Title: Ubiquitin-like protein NEDD8 (Nedd8), Rattus norvegicus [Q71UE8]

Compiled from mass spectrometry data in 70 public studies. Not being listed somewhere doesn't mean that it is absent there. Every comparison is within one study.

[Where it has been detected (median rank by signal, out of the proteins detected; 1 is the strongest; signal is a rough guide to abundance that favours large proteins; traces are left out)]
- INS-1E cells | no. 160 of 10000 (1 study)
- testis | no. 310 of 2900 (3 studies, 220 to 510)
- urine | no. 260 of 1900 (1 study)
- lung | no. 540 of 6400 (2 studies, 520 to 560)
- spleen | no. 360 of 2600 (1 study)
- cerebellar white matter | no. 710 of 4900 (1 study)
- cultured neuronal cells | no. 830 of 6300 (1 study)
- bone marrow mesenchymal stromal cells | no. 920 of 7300 (1 study)
- ovary | no. 540 of 2400 (1 study)
- cardiac fibroblasts | no. 630 of 2800 (1 study)
- cerebellum molecular layer | no. 870 of 5100 (1 study)
- lateral septum | no. 780 of 3800 (1 study)
- skeletal muscle | no. 520 of 1700 (1 study)
- spinal dorsal horn | no. 530 of 1700 (1 study)
- cardiomyocytes | no. 860 of 4200 (2 studies, 700 to 1000)
- muscle | no. 510 of 1400 (1 study)
- brain | no. 780 of 3100 (6 studies, 340 to 1800)
- glomerulus | no. 1100 of 6200 (1 study)
- kidney tubules | no. 1100 of 5900 (1 study)
- NR8383 cells | no. 1200 of 6000 (1 study)
- heart | no. 1000 of 4200 (8 studies, middle half 750 to 1100)
- atrial cardiomyocytes | no. 1100 of 4400 (1 study)
- medial prefrontal cortex | no. 1100 of 4500 (1 study)
- kidney | no. 900 of 2900 (5 studies, 710 to 2300)
- trigeminal ganglion | no. 1300 of 4800 (1 study)
- submandibular gland | no. 1200 of 4700 (1 study)
- heart left ventricle | no. 1100 of 3300 (2 studies, 530 to 1600)
- astrocytes | no. 1200 of 3700 (1 study)
- spinal cord | no. 1500 of 5500 (4 studies, 830 to 2400)
- PC12 cells | no. 1100 of 2700 (2 studies, 710 to 1400)
- hippocampus | no. 1400 of 4400 (9 studies, middle half 830 to 1600)
- medial amygdala | no. 1500 of 4500 (1 study)
- neurointermediate lobe of pituitary | no. 1900 of 7400 (2 studies, 1500 to 2400)
- cortical neurons | no. 1300 of 3300 (2 studies, 600 to 2000)
- primary hepatocytes | no. 1100 of 2200 (1 study)
- liver | no. 1300 of 3300 (9 studies, middle half 830 to 1600)
- right ventricle | no. 1800 of 5300 (1 study)
- neocortex | no. 1400 of 3300 (1 study)
- primitive heart tube | no. 2100 of 7100 (1 study)
- frontal cortex | no. 1900 of 5800 (2 studies, 400 to 3400)
- visual cortex | no. 1100 of 1900 (1 study)
- nucleus accumbens | no. 2000 of 5900 (2 studies, 1600 to 2500)
- right atrium | no. 2000 of 5700 (1 study)
- left ventricle | no. 2100 of 5400 (1 study)
- INS-1 cells | no. 2100 of 5000 (1 study)
- heart ventricle | no. 1400 of 2100 (1 study)
- heart primordium | no. 2500 of 7200 (1 study)
- INS-1 832/13 cells | no. 1800 of 3200 (1 study)
- left atrium | no. 2700 of 5600 (1 study)
- Sertoli cells | no. 2400 of 4400 (1 study)
- RCS cells | no. 2300 of 3400 (1 study)

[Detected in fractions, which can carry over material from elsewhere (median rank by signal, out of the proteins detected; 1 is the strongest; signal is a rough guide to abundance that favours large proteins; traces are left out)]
- INS-1E cells, cytoplasm | no. 290 of 6800 (1 study)
- INS-1E cells, nucleus | no. 790 of 9300 (1 study)
- cultured neuronal cells, culture medium | no. 500 of 2900 (1 study)
- PC12 cells, culture medium | no. 360 of 1200 (1 study)
- L6 myoblasts, membranes | no. 1700 of 6200 (1 study)
- INS-1E cells, membranes | no. 2600 of 9300 (1 study)

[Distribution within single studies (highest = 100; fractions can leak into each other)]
- testis 100, brain 80, liver 59, kidney 49
- fractions of INS-1E cells: whole 100, cytoplasm 46, nucleus 32, membranes 3

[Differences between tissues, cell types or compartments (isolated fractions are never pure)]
- defect callus with scaffold vs contralateral bone, diabetic rats, 21 days, in femoral bone tissue of rats: 1.8x higher (n=4)
- membrane fraction vs total lysate, in Rattus norvegicus INS-1E cells: 33x lower (n=3)
- nucleus vs total lysate, in Rattus norvegicus INS-1E cells: 3.3x lower (n=3)
- liver vs brain, in Rattus norvegicus: 2.1x lower (n=8, technical repeats)
- skeletal muscle vs liver, both fresh frozen, in Rattus norvegicus: 1.6x higher (n=4)
- testis vs liver, both fresh frozen, in Rattus norvegicus: 4.4x higher (n=4)